## Sus scrofa LRIG1 (leucine-rich repeats and immunoglobulin-like domains 1)

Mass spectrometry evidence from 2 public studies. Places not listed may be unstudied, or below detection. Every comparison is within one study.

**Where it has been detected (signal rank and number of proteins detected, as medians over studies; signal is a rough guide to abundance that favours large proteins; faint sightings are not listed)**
pancreatic ductal organoids [no. 2500 of 8300 (1 study)]
left ventricle [no. 2400 of 5000 (1 study)]
right ventricle [no. 2800 of 5000 (1 study)]
left atrium [no. 3100 of 5200 (1 study)]
right atrium [no. 3100 of 5200 (1 study)]